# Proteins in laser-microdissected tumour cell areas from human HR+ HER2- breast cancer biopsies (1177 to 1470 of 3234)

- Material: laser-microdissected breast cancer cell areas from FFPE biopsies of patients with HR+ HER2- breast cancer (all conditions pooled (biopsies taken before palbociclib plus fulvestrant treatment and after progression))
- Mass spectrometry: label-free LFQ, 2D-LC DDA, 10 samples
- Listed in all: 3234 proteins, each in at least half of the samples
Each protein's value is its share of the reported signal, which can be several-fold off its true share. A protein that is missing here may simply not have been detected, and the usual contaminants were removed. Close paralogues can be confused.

- RAD50, DNA repair protein RAD50 [Q92878] — 70 ppm
- PEA15, Astrocytic phosphoprotein PEA-15 [Q15121] — 70 ppm
- EIF5B, Eukaryotic translation initiation factor 5B [O60841] — 70 ppm
- GPX3, Glutathione peroxidase 3 [P22352] — 70 ppm
- ACSL3, Fatty acid CoA ligase Acsl3 [O95573] — 70 ppm
- AK3, GTP:AMP phosphotransferase AK3, mitochondrial [Q9UIJ7] — 70 ppm
- MCM3, DNA replication licensing factor MCM3 [P25205] — 70 ppm
- GGCT, Gamma-glutamylcyclotransferase [O75223] — 70 ppm
- NDUFA10, NADH dehydrogenase [ubiquinone] 1 alpha subcomplex subunit 10, mitochondrial [O95299] — 70 ppm
- OCIAD1, OCIA domain-containing protein 1 [Q9NX40] — 70 ppm
- ME2, NAD-dependent malic enzyme, mitochondrial [P23368] — 69 ppm
- NUP93, Nuclear pore complex protein Nup93 [Q8N1F7] — 69 ppm
- TOMM20, Mitochondrial import receptor subunit TOM20 homolog [Q15388] — 69 ppm
- RANBP2, E3 SUMO-protein ligase RanBP2 [P49792] — 69 ppm
- SEC13, Protein SEC13 homolog [P55735] — 68 ppm
- MMUT, Methylmalonyl-CoA mutase, mitochondrial [P22033] — 68 ppm
- TFRC, Transferrin receptor protein 1 [P02786] — 68 ppm
- GMPPB, Mannose-1-phosphate guanylyltransferase catalytic subunit beta [Q9Y5P6] — 68 ppm
- CNN3, Calponin-3 [Q15417] — 68 ppm
- RAB3D, Ras-related protein Rab-3D [O95716] — 68 ppm
- CHCHD2/CHCHD2P9, Coiled-coil-helix-coiled-coil-helix domain-containing protein 2 [Q9Y6H1] — 68 ppm
- UBE2K, Ubiquitin-conjugating enzyme E2 K [P61086] — 68 ppm
- ABCF1, ATP-binding cassette sub-family F member 1 [Q8NE71] — 68 ppm
- XRN2, 5'-3' exoribonuclease 2 [Q9H0D6] — 67 ppm
- PPL, Periplakin [O60437] — 67 ppm
- BCAT2, Branched-chain-amino-acid aminotransferase, mitochondrial [O15382] — 67 ppm
- SRSF5, Serine/arginine-rich splicing factor 5 [Q13243] — 67 ppm
- EMD, Emerin [P50402] — 66 ppm
- CARS1, Cysteine--tRNA ligase, cytoplasmic [P49589] — 66 ppm
- PDLIM5, PDZ and LIM domain protein 5 [Q96HC4] — 66 ppm
- GMFB, Glia maturation factor beta [P60983] — 66 ppm
- GLRX3, Glutaredoxin-3 [O76003] — 66 ppm
- SYPL1, Synaptophysin-like protein 1 [Q16563] — 66 ppm
- NDUFS2, NADH dehydrogenase [ubiquinone] iron-sulfur protein 2, mitochondrial [O75306] — 66 ppm
- PSMB4, Proteasome subunit beta type-4 [P28070] — 66 ppm
- TMEM43, Transmembrane protein 43 [Q9BTV4] — 66 ppm
- HEXA, Beta-hexosaminidase subunit alpha [P06865] — 66 ppm
- ARFGAP2, ADP-ribosylation factor GTPase-activating protein 2 [Q8N6H7] — 66 ppm
- LTBP2, Latent-transforming growth factor beta-binding protein 2 [Q14767] — 65 ppm
- TCERG1, Transcription elongation regulator 1 [O14776] — 65 ppm
- FDPS, Farnesyl pyrophosphate synthase [P14324] — 65 ppm
- EIF3I, Eukaryotic translation initiation factor 3 subunit I [Q13347] — 65 ppm
- HEBP1, Heme-binding protein 1 [Q9NRV9] — 65 ppm
- ARL3, ADP-ribosylation factor-like protein 3 [P36405] — 65 ppm
- TIMM13, Mitochondrial import inner membrane translocase subunit Tim13 [Q9Y5L4] — 65 ppm
- BZW2, eIF5-mimic protein 1 [Q9Y6E2] — 65 ppm
- EML4, Echinoderm microtubule-associated protein-like 4 [Q9HC35] — 65 ppm
- ESRP1, Epithelial splicing regulatory protein 1 [Q6NXG1] — 64 ppm
- NIPSNAP2, Protein NipSnap homolog 2 [O75323] — 64 ppm
- PNN, Pinin [Q9H307] — 64 ppm
- AGL, Glycogen debranching enzyme [P35573] — 64 ppm
- S100P, Protein S100-P [P25815] — 64 ppm
- ANP32E, Acidic leucine-rich nuclear phosphoprotein 32 family member E [Q9BTT0] — 64 ppm
- NENF, Neudesin [Q9UMX5] — 64 ppm
- PSMB7, Proteasome subunit beta type-7 [Q99436] — 64 ppm
- HSDL2, Hydroxysteroid dehydrogenase-like protein 2 [Q6YN16] — 64 ppm
- LANCL1, Glutathione S-transferase LANCL1 [O43813] — 64 ppm
- SHTN1, Shootin-1 [A0MZ66] — 63 ppm
- MCM2, DNA replication licensing factor MCM2 [P49736] — 63 ppm
- COX7A2, Cytochrome c oxidase subunit 7A2, mitochondrial [P14406] — 63 ppm
- ACOT1/ACOT2, Acyl-coenzyme A thioesterase 1 [Q86TX2] — 63 ppm
- CPT1A, Carnitine O-palmitoyltransferase 1, liver isoform [P50416] — 63 ppm
- TWF2, Twinfilin-2 [Q6IBS0] — 63 ppm
- FAM98B, Protein FAM98B [Q52LJ0] — 63 ppm
- PYCARD, Apoptosis-associated speck-like protein containing a CARD [Q9ULZ3] — 63 ppm
- PACSIN2, Protein kinase C and casein kinase substrate in neurons protein 2 [Q9UNF0] — 63 ppm
- ITIH4, Inter-alpha-trypsin inhibitor heavy chain H4 [Q14624] — 63 ppm
- PTK2, Focal adhesion kinase 1 [Q05397] — 62 ppm
- PIP4K2C, Phosphatidylinositol 5-phosphate 4-kinase type-2 gamma [Q8TBX8] — 62 ppm
- RO60, RNA-binding protein RO60 [P10155] — 62 ppm
- PRPF6, Pre-mRNA-processing factor 6 [O94906] — 62 ppm
- MRE11, Double-strand break repair protein MRE11 [P49959] — 62 ppm
- P4HA1, Prolyl 4-hydroxylase subunit alpha-1 [P13674] — 62 ppm
- MANF, Mesencephalic astrocyte-derived neurotrophic factor [P55145] — 62 ppm
- FAM83H, Protein FAM83H [Q6ZRV2] — 62 ppm
- DNAJA1, DnaJ homolog subfamily A member 1 [P31689] — 62 ppm
- NQO1, NAD(P)H dehydrogenase [quinone] 1 [P15559] — 62 ppm
- GORASP2, Golgi reassembly-stacking protein 2 [Q9H8Y8] — 62 ppm
- CPT2, Carnitine O-palmitoyltransferase 2, mitochondrial [P23786] — 61 ppm
- SMS, Spermine synthase [P52788] — 61 ppm
- RCC2, Protein RCC2 [Q9P258] — 61 ppm
- IPO7, Importin-7 [O95373] — 61 ppm
- TPSB2/TPSAB1, Tryptase beta-2 [P20231] — 61 ppm
- DNAJA3, DnaJ homolog subfamily A member 3, mitochondrial [Q96EY1] — 61 ppm
- OPA1, Dynamin-like GTPase OPA1, mitochondrial [O60313] — 61 ppm
- PTPN6, Tyrosine-protein phosphatase non-receptor type 6 [P29350] — 61 ppm
- TXNRD1, Thioredoxin reductase 1, cytoplasmic [Q16881] — 61 ppm
- ATP6V1E1, V-type proton ATPase subunit E 1 [P36543] — 61 ppm
- TECR, Very-long-chain enoyl-CoA reductase [Q9NZ01] — 61 ppm
- SNRPA, U1 small nuclear ribonucleoprotein A [P09012] — 61 ppm
- GOT1, Aspartate aminotransferase, cytoplasmic [P17174] — 61 ppm
- RPA3, Replication protein A 14 kDa subunit [P35244] — 61 ppm
- LPP, Lipoma-preferred partner [Q93052] — 60 ppm
- THRAP3, Thyroid hormone receptor-associated protein 3 [Q9Y2W1] — 60 ppm
- FAF2, FAS-associated factor 2 [Q96CS3] — 60 ppm
- CRKL, Crk-like protein [P46109] — 60 ppm
- UQCRB, Cytochrome b-c1 complex subunit 7 [P14927] — 60 ppm
- MLPH, Melanophilin [Q9BV36] — 60 ppm
- PABPN1, Polyadenylate-binding protein 2 [Q86U42] — 60 ppm
- FLOT1, Flotillin-1 [O75955] — 60 ppm
- GPX4, Phospholipid hydroperoxide glutathione peroxidase GPX4 [P36969] — 60 ppm
- SPTBN2, Spectrin beta chain, non-erythrocytic 2 [O15020] — 60 ppm
- CUTA, Protein CutA [O60888] — 60 ppm
- PFDN2, Prefoldin subunit 2 [Q9UHV9] — 60 ppm
- PPME1, Protein phosphatase methylesterase 1 [Q9Y570] — 60 ppm
- NDUFB4, NADH dehydrogenase [ubiquinone] 1 beta subcomplex subunit 4 [O95168] — 60 ppm
- TBL2, Transducin beta-like protein 2 [Q9Y4P3] — 60 ppm
- PFKM, ATP-dependent 6-phosphofructokinase, muscle type [P08237] — 60 ppm
- KNG1, Kininogen-1 [P01042] — 59 ppm
- MYLK, Myosin light chain kinase, smooth muscle [Q15746] — 59 ppm
- NDUFB10, NADH dehydrogenase [ubiquinone] 1 beta subcomplex subunit 10 [O96000] — 59 ppm
- DUT, Deoxyuridine 5'-triphosphate nucleotidohydrolase, mitochondrial [P33316] — 59 ppm
- CAMK2D, Calcium/calmodulin-dependent protein kinase type II subunit delta [Q13557] — 59 ppm
- EPS15L1, Epidermal growth factor receptor substrate 15-like 1 [Q9UBC2] — 59 ppm
- SFXN3, Sideroflexin-3 [Q9BWM7] — 59 ppm
- TM9SF3, Transmembrane 9 superfamily member 3 [Q9HD45] — 59 ppm
- USP9X/USP9Y, Ubiquitin carboxyl-terminal hydrolase 9X [Q93008] — 59 ppm
- CYB5B, Cytochrome b5 type B [O43169] — 59 ppm
- FDXR, NADPH:adrenodoxin oxidoreductase, mitochondrial [P22570] — 58 ppm
- ALAD, Delta-aminolevulinic acid dehydratase [P13716] — 58 ppm
- ARHGAP4, Rho GTPase-activating protein 4 [P98171] — 58 ppm
- RECQL, ATP-dependent DNA helicase Q1 [P46063] — 58 ppm
- CD9, CD9 antigen [P21926] — 58 ppm
- PKP3, Plakophilin-3 [Q9Y446] — 58 ppm
- BLMH, Bleomycin hydrolase [Q13867] — 58 ppm
- ZC3HAV1, Zinc finger CCCH-type antiviral protein 1 [Q7Z2W4] — 58 ppm
- KPNA4, Importin subunit alpha-3 [O00629] — 58 ppm
- FLOT2, Flotillin-2 [Q14254] — 58 ppm
- TRMT112, Multifunctional methyltransferase subunit TRM112-like protein [Q9UI30] — 57 ppm
- EIF3J, Eukaryotic translation initiation factor 3 subunit J [O75822] — 57 ppm
- AGPS, Alkyldihydroxyacetonephosphate synthase, peroxisomal [O00116] — 57 ppm
- DPM1, Dolichol-phosphate mannosyltransferase subunit 1 [O60762] — 57 ppm
- EIF2AK2, Interferon-induced, double-stranded RNA-activated protein kinase [P19525] — 57 ppm
- TMED2, Transmembrane emp24 domain-containing protein 2 [Q15363] — 57 ppm
- FAM162A, Protein FAM162A [Q96A26] — 57 ppm
- REEP5, Receptor expression-enhancing protein 5 [Q00765] — 57 ppm
- ITGB6, Integrin beta-6 [P18564] — 57 ppm
- RBM4/RBM4B, RNA-binding protein 4 [Q9BWF3] — 57 ppm
- ARSA, Arylsulfatase A [P15289] — 57 ppm
- FKBP2, Peptidyl-prolyl cis-trans isomerase FKBP2 [P26885] — 57 ppm
- SNX2, Sorting nexin-2 [O60749] — 57 ppm
- PRRC1, Protein PRRC1 [Q96M27] — 56 ppm
- DDRGK1, DDRGK domain-containing protein 1 [Q96HY6] — 56 ppm
- NUP210, Nuclear pore membrane glycoprotein 210 [Q8TEM1] — 56 ppm
- RIPOR2, Rho family-interacting cell polarization regulator 2 [Q9Y4F9] — 56 ppm
- RBM8A, RNA-binding protein 8A [Q9Y5S9] — 56 ppm
- MYEF2, Myelin expression factor 2 [Q9P2K5] — 56 ppm
- MAT2B, Methionine adenosyltransferase 2 subunit beta [Q9NZL9] — 56 ppm
- SLC25A10, Mitochondrial dicarboxylate carrier [Q9UBX3] — 56 ppm
- SLK, STE20-like serine/threonine-protein kinase [Q9H2G2] — 56 ppm
- PCBD1, Pterin-4-alpha-carbinolamine dehydratase [P61457] — 56 ppm
- SRRM1, Serine/arginine repetitive matrix protein 1 [Q8IYB3] — 56 ppm
- SEC23A, Protein transport protein Sec23A [Q15436] — 56 ppm
- CDV3, Protein CDV3 homolog [Q9UKY7] — 56 ppm
- COX6B1, Cytochrome c oxidase subunit 6B1 [P14854] — 55 ppm
- ASS1, Argininosuccinate synthase [P00966] — 55 ppm
- LARP1, La-related protein 1 [Q6PKG0] — 55 ppm
- TMT1A, Thiol S-methyltransferase TMT1A [Q9H8H3] — 55 ppm
- ERH, Enhancer of rudimentary homolog [P84090] — 55 ppm
- SYAP1, Synapse-associated protein 1 [Q96A49] — 55 ppm
- SNX12, Sorting nexin-12 [Q9UMY4] — 55 ppm
- G3BP2, Ras GTPase-activating protein-binding protein 2 [Q9UN86] — 55 ppm
- SRPRB, Signal recognition particle receptor subunit beta [Q9Y5M8] — 55 ppm
- SNX6, Sorting nexin-6 [Q9UNH7] — 54 ppm
- SLC25A4, ADP/ATP translocase 1 [P12235] — 54 ppm
- QDPR, Dihydropteridine reductase [P09417] — 54 ppm
- CMBL, Carboxymethylenebutenolidase homolog [Q96DG6] — 54 ppm
- EDF1, Endothelial differentiation-related factor 1 [O60869] — 54 ppm
- MAGOH/MAGOHB, Protein mago nashi homolog [P61326] — 54 ppm
- SEC16A, Protein transport protein Sec16A [O15027] — 54 ppm
- UBE2M, NEDD8-conjugating enzyme Ubc12 [P61081] — 54 ppm
- SCFD1, Sec1 family domain-containing protein 1 [Q8WVM8] — 54 ppm
- BTF3L4, Transcription factor BTF3 homolog 4 [Q96K17] — 54 ppm
- INF2, Inverted formin-2 [Q27J81] — 54 ppm
- NUP50, Nuclear pore complex protein Nup50 [Q9UKX7] — 54 ppm
- ACTL6A, Actin-like protein 6A [O96019] — 54 ppm
- SCAMP2, Secretory carrier-associated membrane protein 2 [O15127] — 54 ppm
- NDUFA6, NADH dehydrogenase [ubiquinone] 1 alpha subcomplex subunit 6 [P56556] — 54 ppm
- CBX1, Chromobox protein homolog 1 [P83916] — 54 ppm
- TXNDC17, Thioredoxin domain-containing protein 17 [Q9BRA2] — 54 ppm
- BCLAF1, Bcl-2-associated transcription factor 1 [Q9NYF8] — 54 ppm
- PPP1R12A, Protein phosphatase 1 regulatory subunit 12A [O14974] — 54 ppm
- FABP5, Fatty acid-binding protein 5 [Q01469] — 53 ppm
- NAT10, RNA cytidine acetyltransferase [Q9H0A0] — 53 ppm
- MTAP, S-methyl-5'-thioadenosine phosphorylase [Q13126] — 53 ppm
- FERMT3, Fermitin family homolog 3 [Q86UX7] — 53 ppm
- SNRPB2, U2 small nuclear ribonucleoprotein B'' [P08579] — 53 ppm
- ARMT1, Damage-control phosphatase ARMT1 [Q9H993] — 53 ppm
- HID1, Protein HID1 [Q8IV36] — 53 ppm
- BAX, Apoptosis regulator BAX [Q07812] — 53 ppm
- PRPF40A, Pre-mRNA-processing factor 40 homolog A [O75400] — 52 ppm
- PPT1, Palmitoyl-protein thioesterase 1 [P50897] — 52 ppm
- HMOX2, Heme oxygenase 2 [P30519] — 52 ppm
- CHMP2A, Charged multivesicular body protein 2a [O43633] — 52 ppm
- SFXN1, Sideroflexin-1 [Q9H9B4] — 52 ppm
- CISD1, CDGSH iron-sulfur domain-containing protein 1 [Q9NZ45] — 52 ppm
- HINT2, Adenosine 5'-monophosphoramidase HINT2 [Q9BX68] — 52 ppm
- DDI2, Protein DDI1 homolog 2 [Q5TDH0] — 52 ppm
- ENSA, Alpha-endosulfine [O43768] — 52 ppm
- STX7, Syntaxin-7 [O15400] — 52 ppm
- GAR1, H/ACA ribonucleoprotein complex subunit 1 [Q9NY12] — 51 ppm
- ALDH3A2, Aldehyde dehydrogenase family 3 member A2 [P51648] — 51 ppm
- LYZ, Lysozyme C [P61626] — 51 ppm
- NDUFAB1, Acyl carrier protein, mitochondrial [O14561] — 51 ppm
- CUL3, Cullin-3 [Q13618] — 51 ppm
- EIF6, Eukaryotic translation initiation factor 6 [P56537] — 51 ppm
- NCLN, BOS complex subunit NCLN [Q969V3] — 51 ppm
- PTPRF, Receptor-type tyrosine-protein phosphatase F [P10586] — 51 ppm
- SON, Protein SON [P18583] — 51 ppm
- ANXA3, Annexin A3 [P12429] — 51 ppm
- UFD1, Ubiquitin recognition factor in ER-associated degradation protein 1 [Q92890] — 51 ppm
- FKBP5, Peptidyl-prolyl cis-trans isomerase FKBP5 [Q13451] — 51 ppm
- HSD17B12, Very-long-chain 3-oxoacyl-CoA reductase [Q53GQ0] — 50 ppm
- LTF, Lactotransferrin [P02788] — 50 ppm
- DSG2, Desmoglein-2 [Q14126] — 50 ppm
- PPM1G, Protein phosphatase 1G [O15355] — 50 ppm
- EIF4G2, Eukaryotic translation initiation factor 4 gamma 2 [P78344] — 50 ppm
- CISD2, CDGSH iron-sulfur domain-containing protein 2 [Q8N5K1] — 50 ppm
- CZIB, CXXC motif containing zinc binding protein [Q9NWV4] — 50 ppm
- ATAD3A, ATPase family AAA domain-containing protein 3A [Q9NVI7] — 50 ppm
- UMPS, Uridine 5'-monophosphate synthase [P11172] — 50 ppm
- SLMAP, Sarcolemmal membrane-associated protein [Q14BN4] — 50 ppm
- GNA13, Guanine nucleotide-binding protein subunit alpha-13 [Q14344] — 50 ppm
- AIMP2, Aminoacyl tRNA synthase complex-interacting multifunctional protein 2 [Q13155] — 50 ppm
- SH3BGRL3, SH3 domain-binding glutamic acid-rich-like protein 3 [Q9H299] — 50 ppm
- ERAP1, Endoplasmic reticulum aminopeptidase 1 [Q9NZ08] — 50 ppm
- NNMT, Nicotinamide N-methyltransferase [P40261] — 50 ppm
- RTCA, RNA 3'-terminal phosphate cyclase [O00442] — 50 ppm
- SHROOM3, Protein Shroom3 [Q8TF72] — 50 ppm
- LMCD1, LIM and cysteine-rich domains protein 1 [Q9NZU5] — 50 ppm
- LRRFIP1, Leucine-rich repeat flightless-interacting protein 1 [Q32MZ4] — 50 ppm
- ELOB, Elongin-B [Q15370] — 49 ppm
- CARHSP1, Calcium-regulated heat-stable protein 1 [Q9Y2V2] — 49 ppm
- PDXK, Pyridoxal kinase [O00764] — 49 ppm
- LEMD2, LEM domain-containing protein 2 [Q8NC56] — 49 ppm
- TMED4, Transmembrane emp24 domain-containing protein 4 [Q7Z7H5] — 49 ppm
- ACOX1, Peroxisomal acyl-coenzyme A oxidase 1 [Q15067] — 49 ppm
- PLPBP, Pyridoxal phosphate homeostasis protein [O94903] — 49 ppm
- RAB5A, Ras-related protein Rab-5A [P20339] — 49 ppm
- COPS6, COP9 signalosome complex subunit 6 [Q7L5N1] — 48 ppm
- C4BPA, C4b-binding protein alpha chain [P04003] — 48 ppm
- LAMA2, Laminin subunit alpha-2 [P24043] — 48 ppm
- PFN2, Profilin-2 [P35080] — 48 ppm
- PCOLCE, Procollagen C-endopeptidase enhancer 1 [Q15113] — 48 ppm
- HMGA1, High mobility group protein HMG-I/HMG-Y [P17096] — 48 ppm
- UBR4, E3 ubiquitin-protein ligase UBR4 [Q5T4S7] — 48 ppm
- FKBP1A, Peptidyl-prolyl cis-trans isomerase FKBP1A [P62942] — 47 ppm
- BAG3, BAG family molecular chaperone regulator 3 [O95817] — 47 ppm
- UFL1, E3 UFM1-protein ligase 1 [O94874] — 47 ppm
- AP2A2, AP-2 complex subunit alpha-2 [O94973] — 47 ppm
- TMX1, Thioredoxin-related transmembrane protein 1 [Q9H3N1] — 47 ppm
- DYNC1LI2, Cytoplasmic dynein 1 light intermediate chain 2 [O43237] — 47 ppm
- ATP5MG, ATP synthase F(0) complex subunit g, mitochondrial [O75964] — 47 ppm
- HPCAL1, Hippocalcin-like protein 1 [P37235] — 47 ppm
- FMR1, Fragile X messenger ribonucleoprotein 1 [Q06787] — 47 ppm
- NCKAP1, Nck-associated protein 1 [Q9Y2A7] — 47 ppm
- IVD, Isovaleryl-CoA dehydrogenase, mitochondrial [P26440] — 47 ppm
- THUMPD1, THUMP domain-containing protein 1 [Q9NXG2] — 47 ppm
- C1QC, Complement C1q subcomponent subunit C [P02747] — 46 ppm
- HBG1, Hemoglobin subunit gamma-1 [P69891] — 46 ppm
- SEC61A1, Protein transport protein Sec61 subunit alpha isoform 1 [P61619] — 46 ppm
- AMBP, Protein AMBP [P02760] — 46 ppm
- UBE2D2/UBE2D3, Ubiquitin-conjugating enzyme E2 D2 [P62837] — 46 ppm
- ZC3H15, Zinc finger CCCH domain-containing protein 15 [Q8WU90] — 46 ppm
- RCC1, Regulator of chromosome condensation [P18754] — 46 ppm
- ELOC, Elongin-C [Q15369] — 46 ppm
- LSM3, U6 snRNA-associated Sm-like protein LSm3 [P62310] — 46 ppm
- STXBP1, Syntaxin-binding protein 1 [P61764] — 46 ppm
- DFFA, DNA fragmentation factor subunit alpha [O00273] — 46 ppm
- IKBKB, Inhibitor of nuclear factor kappa-B kinase subunit beta [O14920] — 46 ppm
- NOMO3/NOMO2, BOS complex subunit NOMO3 [P69849] — 46 ppm
- SMARCA4, SWI/SNF-related matrix-associated actin-dependent regulator of chromatin subfamily A member 4 [P51532] — 46 ppm
- CAV1, Caveolin-1 [Q03135] — 45 ppm
- GIGYF2, GRB10-interacting GYF protein 2 [Q6Y7W6] — 45 ppm
- NTPCR, Cancer-related nucleoside-triphosphatase [Q9BSD7] — 45 ppm
- ERMP1, Endoplasmic reticulum metallopeptidase 1 [Q7Z2K6] — 45 ppm
- PPP2R2A/PPP2R2D, Serine/threonine-protein phosphatase 2A 55 kDa regulatory subunit B alpha isoform [P63151] — 45 ppm
- PAIP1, Polyadenylate-binding protein-interacting protein 1 [Q9H074] — 45 ppm
- PMPCA, Mitochondrial-processing peptidase subunit alpha [Q10713] — 45 ppm
- FERMT2, Fermitin family homolog 2 [Q96AC1] — 45 ppm
- SNX5, Sorting nexin-5 [Q9Y5X3] — 45 ppm
- DDX23, Probable ATP-dependent RNA helicase DDX23 [Q9BUQ8] — 45 ppm
- MTCH2, Mitochondrial carrier homolog 2 [Q9Y6C9] — 45 ppm
- CDK1, Cyclin-dependent kinase 1 [P06493] — 45 ppm
- TSFM, Elongation factor Ts, mitochondrial [P43897] — 45 ppm
- RALB, Ras-related protein Ral-B [P11234] — 45 ppm
- DENR, Density-regulated protein [O43583] — 45 ppm
- OXSR1, Serine/threonine-protein kinase OSR1 [O95747] — 45 ppm
- ESD, S-formylglutathione hydrolase [P10768] — 45 ppm
- HBD, Hemoglobin subunit delta [P02042] — 45 ppm
- CSNK2B, Casein kinase II subunit beta [P67870] — 44 ppm
- SFN, 14-3-3 protein sigma [P31947] — 44 ppm
- NAT1, Arylamine N-acetyltransferase 1 [P18440] — 44 ppm
- GOLPH3, Golgi phosphoprotein 3 [Q9H4A6] — 44 ppm